Title: tn GH06739p, Drosophila melanogaster [Q7JUV6]

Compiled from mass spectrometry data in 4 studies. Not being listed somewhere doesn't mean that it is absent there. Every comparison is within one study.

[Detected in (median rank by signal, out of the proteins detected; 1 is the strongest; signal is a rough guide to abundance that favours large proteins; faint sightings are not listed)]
• flight muscle: rank 620 of 2200 (1 study)
• prepupa: rank 2300 of 6900 (1 study)
• larva: rank 2400 of 5100 (2 studies, 2000 to 2700)

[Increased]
• salm knockdown vs wild type — indirect flight muscles of adult Drosophila melanogaster — 3.8x (n=2)

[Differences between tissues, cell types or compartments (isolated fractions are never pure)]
• jump muscle vs flight muscle — Drosophila melanogaster — 4.8x higher (n=2)